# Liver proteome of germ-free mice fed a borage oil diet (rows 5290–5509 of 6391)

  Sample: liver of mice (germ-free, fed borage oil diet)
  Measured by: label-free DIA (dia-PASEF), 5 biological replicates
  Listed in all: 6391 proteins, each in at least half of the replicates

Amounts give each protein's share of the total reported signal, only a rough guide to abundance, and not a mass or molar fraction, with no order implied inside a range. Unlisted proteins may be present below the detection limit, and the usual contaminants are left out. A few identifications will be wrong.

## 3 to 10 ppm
gene_name,accession,name
Abcb10,Q9JI39,"ATP-binding cassette sub-family B member 10, mitochondrial"
Abhd16a,Q9Z1Q2,Phosphatidylserine lipase ABHD16A
Adck1,Q9D0L4,AarF domain-containing protein kinase 1
Adgre5,Q9Z0M6,Adhesion G protein-coupled receptor E5
Agps,Q8C0I1,"Alkyldihydroxyacetonephosphate synthase, peroxisomal"
Aldh18a1,Q9Z110,Delta-1-pyrroline-5-carboxylate synthase
Apom,Q9Z1R3,Apolipoprotein M
Arb2a,Q3TNH5,Cotranscriptional regulator ARB2A
Arhgap31,A6X8Z5,Rho GTPase-activating protein 31
Arhgap42,B2RQE8,Rho GTPase-activating protein 42
Arsg,Q3TYD4,Arylsulfatase G
Art3,Q8R2G4,Ecto-ADP-ribosyltransferase 3
Atf2,P16951,Cyclic AMP-dependent transcription factor ATF-2
Atf7,Q8R0S1,Cyclic AMP-dependent transcription factor ATF-7
Atp2b4,Q6Q477,Plasma membrane calcium-transporting ATPase 4
Bcl10,Q9Z0H7,B-cell lymphoma/leukemia 10
Bcl9l,Q67FY2,B-cell CLL/lymphoma 9-like protein
Bltp3b,A2RSJ4,Bridge-like lipid transfer protein family member 3B
Bmal1,Q9WTL8,Basic helix-loop-helix ARNT-like protein 1
C1ra,Q8CG16,Complement C1r-A subcomponent
Cadm1,Q8R5M8,Cell adhesion molecule 1
Calcoco1,Q8CGU1,Calcium-binding and coiled-coil domain-containing protein 1
Camsap2,Q8C1B1,Calmodulin-regulated spectrin-associated protein 2
Capn7,Q9R1S8,Calpain-7
Ccm2,Q8K2Y9,Cerebral cavernous malformations protein 2 homolog
Cd151,O35566,CD151 antigen
Cdadc1,Q8BMD5,Cytidine and dCMP deaminase domain-containing protein 1
Cdc16,Q8R349,Cell division cycle protein 16 homolog
Cdc26,Q99JP4,Anaphase-promoting complex subunit CDC26
Cdc42bpg,Q80UW5,Serine/threonine-protein kinase MRCK gamma
Cemip2,Q5FWI3,Cell surface hyaluronidase
Cep41,Q99NF3,Centrosomal protein of 41 kDa
Clasp2,Q8BRT1,CLIP-associating protein 2
Clcn2,Q9R0A1,Chloride channel protein 2
Clec4g,Q8BNX1,C-type lectin domain family 4 member G
Coa5,Q99M07,Cytochrome c oxidase assembly factor 5
Cox11,Q6P8I6,"Cytochrome c oxidase assembly protein COX11, mitochondrial"
Cox17,P56394,Cytochrome c oxidase copper chaperone
Cpd,O89001,Carboxypeptidase D
Cpeb3,Q7TN99,Cytoplasmic polyadenylation element-binding protein 3
Ctbp2,P56546,C-terminal-binding protein 2
Ctcf,Q61164,Transcriptional repressor CTCF
Cyp2u1,Q9CX98,Cytochrome P450 2U1
Dap,Q91XC8,Death-associated protein 1
Dapk2,Q8VDF3,Death-associated protein kinase 2
Dcaf6,Q9DC22,DDB1- and CUL4-associated factor 6
Dcun1d2,Q8BZJ7,DCN1-like protein 2
Ddhd1,Q80YA3,Phospholipase DDHD1
Ddx27,Q921N6,Probable ATP-dependent RNA helicase DDX27
Depdc7,Q91WS7,DEP domain-containing protein 7
Dhx57,Q6P5D3,Putative ATP-dependent RNA helicase DHX57
Dmxl1,Q6PNC0,DmX-like protein 1
Dnajc24,Q91ZF0,DnaJ homolog subfamily C member 24
Dnajc30,P59041,"DnaJ homolog subfamily C member 30, mitochondrial"
Dnase1l3,O55070,Deoxyribonuclease gamma
Dock10,Q8BZN6,Dedicator of cytokinesis protein 10
Dpp8,Q80YA7,Dipeptidyl peptidase 8
Dqx1,Q924H9,ATP-dependent RNA helicase homolog DQX1
Ehbp1l1,Q99MS7,EH domain-binding protein 1-like protein 1
Ell,O08856,RNA polymerase II elongation factor ELL
Enpp5,Q9EQG7,Ectonucleotide pyrophosphatase/phosphodiesterase family member 5
Eola1,Q9D1F3,Protein EOLA1
Epb41l1,Q9Z2H5,Band 4.1-like protein 1
Epm2a,Q9WUA5,Laforin
Erbb3,Q61526,Receptor tyrosine-protein kinase erbB-3
Exoc3,Q6KAR6,Exocyst complex component 3
Exosc3,Q7TQK4,Exosome complex component RRP40
Extl2,Q9ES89,Exostosin-like 2
Faim,Q9WUD8,Fas apoptotic inhibitory molecule 1
Fastkd5,Q7TMV3,"FAST kinase domain-containing protein 5, mitochondrial"
Fchsd2,Q3USJ8,F-BAR and double SH3 domains protein 2
Fhl2,O70433,Four and a half LIM domains protein 2
Fnbp4,Q6ZQ03,Formin-binding protein 4
Foxred1,Q3TQB2,FAD-dependent oxidoreductase domain-containing protein 1
Fut11,Q8BHC9,GDP-fucose protein O-fucosyltransferase 4
Gng5,Q80SZ7,Guanine nucleotide-binding protein G(I)/G(S)/G(O) subunit gamma-5
Gngt2,Q61017,Guanine nucleotide-binding protein G(I)/G(S)/G(O) subunit gamma-T2
Gnl3l,Q6PGG6,Guanine nucleotide-binding protein-like 3-like protein
Gpatch11,Q3UFS4,G patch domain-containing protein 11
Gtf2h3,Q8VD76,General transcription factor IIH subunit 3
Gtf3c1,Q8K284,General transcription factor 3C polypeptide 1
Gtpbp6,Q3U6U5,Putative GTP-binding protein 6
Heatr5a,Q5PRF0,HEAT repeat-containing protein 5A
Ifit1,Q64282,Antiviral innate immune response effector IFIT1
Igfbp3,P47878,Insulin-like growth factor-binding protein 3
Inhbc,P55104,Inhibin beta C chain
Ints6,Q6PCM2,Integrator complex subunit 6
Isca1,Q9D924,"Iron-sulfur cluster assembly 1 homolog, mitochondrial"
Kat7,Q5SVQ0,Histone acetyltransferase KAT7
Kdm1b,Q8CIG3,Lysine-specific histone demethylase 1B
Khnyn,Q80U38,Protein KHNYN
Klc1,O88447,Kinesin light chain 1
Kxd1,Q80XH1,KxDL motif-containing protein 1
Lacc1,Q8BZT9,Purine nucleoside phosphorylase LACC1
Lnpep,Q8C129,Leucyl-cystinyl aminopeptidase
Lpin2,Q99PI5,Phosphatidate phosphatase LPIN2
Lrrc20,Q8CI70,Leucine-rich repeat-containing protein 20
Lxn,P70202,Latexin
Maea,Q4VC33,E3 ubiquitin-protein transferase MAEA
Man1b1,A2AJ15,"Endoplasmic reticulum mannosyl-oligosaccharide 1,2-alpha-mannosidase"
Mb21d2,Q8C525,Nucleotidyltransferase MB21D2
Mcur1,Q9CXD6,Mitochondrial calcium uniporter regulator 1
Med1,Q925J9,Mediator of RNA polymerase II transcription subunit 1
Med11,Q9D8C6,Mediator of RNA polymerase II transcription subunit 11
Med22,Q62276,Mediator of RNA polymerase II transcription subunit 22
Mettl16,Q9CQG2,RNA N(6)-adenosine-methyltransferase METTL16
Mief2,Q5NCS9,Mitochondrial dynamics protein MID49
Mpo,P11247,Myeloperoxidase
Mtmr1,Q9Z2C4,Phosphatidylinositol-3-phosphate phosphatase MTMR1
Mtrf1,Q8K126,"Peptide chain release factor 1, mitochondrial"
Myo10,F8VQB6,Unconventional myosin-X
Myo19,Q5SV80,Unconventional myosin-XIX
Myo9b,Q9QY06,Unconventional myosin-IXb
Mzt2,Q9CQ25,Mitotic-spindle organizing protein 2
Naa11,Q3UX61,N-alpha-acetyltransferase 11
Nck2,O55033,Cytoplasmic protein NCK2
Nes,Q6P5H2,Nestin
Nipbl,Q6KCD5,Nipped-B-like protein
Nol10,Q5RJG1,Nucleolar protein 10
Nop14,Q8R3N1,Nucleolar protein 14
Nos1ap,Q9D3A8,Carboxyl-terminal PDZ ligand of neuronal nitric oxide synthase protein
Nr1i3,O35627,Nuclear receptor subfamily 1 group I member 3
Nrbp2,Q91V36,Nuclear receptor-binding protein 2
Nsun4,Q9CZ57,5-cytosine rRNA methyltransferase NSUN4
Nsun5,Q8K4F6,28S rRNA (cytosine-C(5))-methyltransferase
P01654,P01654,Ig kappa chain V-III region PC 2880/PC 1229
P3h3,Q8CG70,Prolyl 3-hydroxylase 3
Papola,Q61183,Poly(A) polymerase alpha
Pbrm1,Q8BSQ9,Protein polybromo-1
Pdcl,Q9DBX2,Phosducin-like protein
Pdlim3,O70209,PDZ and LIM domain protein 3
Pdzd8,B9EJ80,PDZ domain-containing protein 8
Pex26,Q8BGI5,Peroxisome assembly protein 26
Pggt1b,Q8BUY9,Geranylgeranyl transferase type-1 subunit beta
Pik3r2,O08908,Phosphatidylinositol 3-kinase regulatory subunit beta
Pikfyve,Q9Z1T6,1-phosphatidylinositol 3-phosphate 5-kinase
Pm20d2,A3KG59,Xaa-Arg dipeptidase
Pno1,Q9CPS7,RNA-binding protein PNO1
Pold1,P52431,DNA polymerase delta catalytic subunit
Pole3,Q9JKP7,DNA polymerase epsilon subunit 3
Polr1d,P97304,DNA-directed RNA polymerases I and III subunit RPAC2
Polr3c,Q9D483,DNA-directed RNA polymerase III subunit RPC3
Ppan,Q91YU8,Suppressor of SWI4 1 homolog
Pphln1,Q8K2H1,Periphilin-1
Prkag2,Q91WG5,5'-AMP-activated protein kinase subunit gamma-2
Pstpip2,Q99M15,Proline-serine-threonine phosphatase-interacting protein 2
Ptp4a1,Q63739,Protein tyrosine phosphatase type IVA 1
Ptpn3,A2ALK8,Tyrosine-protein phosphatase non-receptor type 3
Q6PIU9,Q6PIU9,Uncharacterized protein FLJ45252 homolog
R3hdm2,Q80TM6,R3H domain-containing protein 2
Ralb,Q9JIW9,Ras-related protein Ral-B
Ralgps2,Q9ERD6,Ras-specific guanine nucleotide-releasing factor RalGPS2
Ranbp9,P69566,Ran-binding protein 9
Rasgrp2,Q9QUG9,RAS guanyl-releasing protein 2
Rassf3,Q99P51,Ras association domain-containing protein 3
Rbl2,Q64700,Retinoblastoma-like protein 2
Reep5,Q60870,Receptor expression-enhancing protein 5
Rfc3,Q8R323,Replication factor C subunit 3
Rffl,Q6ZQM0,E3 ubiquitin-protein ligase rififylin
Rgl2,Q61193,Ral guanine nucleotide dissociation stimulator-like 2
Rhot1,Q8BG51,Mitochondrial Rho GTPase 1
Riok1,Q922Q2,Serine/threonine-protein kinase RIO1
Ripk3,Q9QZL0,Receptor-interacting serine/threonine-protein kinase 3
Rpl7l1,Q9D8M4,Large ribosomal subunit protein uL30-like 1
Rps6ka4,Q9Z2B9,Ribosomal protein S6 kinase alpha-4
Rps6kb2,Q9Z1M4,Ribosomal protein S6 kinase beta-2
Rsrc1,Q9DBU6,Serine/Arginine-related protein 53
Scaf1,Q5U4C3,"Splicing factor, arginine/serine-rich 19"
Sdhaf4,Q8BTE0,"Succinate dehydrogenase assembly factor 4, mitochondrial"
Sec31b,Q3TZ89,Protein transport protein Sec31B
Selenow,P63300,Selenoprotein W
Serpinb8,O08800,Serpin B8
Setdb1,O88974,Histone-lysine N-methyltransferase SETDB1
Shank3,Q4ACU6,SH3 and multiple ankyrin repeat domains protein 3
Sin3b,Q62141,Paired amphipathic helix protein Sin3b
Slc35a3,Q8R1T4,UDP-N-acetylglucosamine transporter
Smad2,Q62432,Mothers against decapentaplegic homolog 2
Smpd2,O70572,Sphingomyelin phosphodiesterase 2
Specc1l,Q2KN98,Cytospin-A
Spg21,Q9CQC8,Maspardin
Stx2,Q00262,Syntaxin-2
Syvn1,Q9DBY1,E3 ubiquitin-protein ligase synoviolin
Tacc2,Q9JJG0,Transforming acidic coiled-coil-containing protein 2
Taf1,Q80UV9,Transcription initiation factor TFIID subunit 1
Tap2,P36371,Antigen peptide transporter 2
Tbx3,P70324,T-box transcription factor TBX3
Tep1,P97499,Telomerase protein component 1
Terf2ip,Q91VL8,Telomeric repeat-binding factor 2-interacting protein 1
Tfpt,Q3U1J1,TCF3 fusion partner homolog
Tia1,P52912,Cytotoxic granule associated RNA binding protein TIA1
Tifa,Q793I8,TRAF-interacting protein with FHA domain-containing protein A
Timm22,Q9CQ85,Mitochondrial import inner membrane translocase subunit Tim22
Tmem38b,Q9DAV9,Trimeric intracellular cation channel type B
Tmtc3,Q8BRH0,Protein O-mannosyl-transferase TMTC3
Tom1l1,Q923U0,TOM1-like protein 1
Trim3,Q9R1R2,Tripartite motif-containing protein 3
Trim33,Q99PP7,E3 ubiquitin-protein ligase TRIM33
Tsku,Q8CBR6,Tsukushi
Ttc27,Q8CD92,Tetratricopeptide repeat protein 27
Txnl4b,Q8BUH1,Thioredoxin-like protein 4B
Ubr2,Q6WKZ8,E3 ubiquitin-protein ligase UBR2
Ubr5,Q80TP3,E3 ubiquitin-protein ligase UBR5
Unc45a,Q99KD5,Protein unc-45 homolog A
Upp1,P52624,Uridine phosphorylase 1
Urgcp,Q5NCI0,Up-regulator of cell proliferation
Usp38,Q8BW70,Ubiquitin carboxyl-terminal hydrolase 38
Usp46,P62069,Ubiquitin carboxyl-terminal hydrolase 46
Usp48,Q3V0C5,Ubiquitin carboxyl-terminal hydrolase 48
Virma,A2AIV2,Protein virilizer homolog
Vps41,Q5KU39,Vacuolar protein sorting-associated protein 41 homolog
Wac,Q924H7,WW domain-containing adapter protein with coiled-coil
Wars2,Q9CYK1,"Tryptophan--tRNA ligase, mitochondrial"
Wbp4,Q61048,WW domain-binding protein 4
Wdr3,Q8BHB4,WD repeat-containing protein 3
Wdr7,Q920I9,WD repeat-containing protein 7
Wfs1,P56695,Wolframin
Zbp1,Q9QY24,Z-DNA-binding protein 1
Zcchc17,Q9ESX4,Zinc finger CCHC domain-containing protein 17
Znf22,Q9ERU3,Zinc finger protein 22
Znf318,Q99PP2,Zinc finger protein 318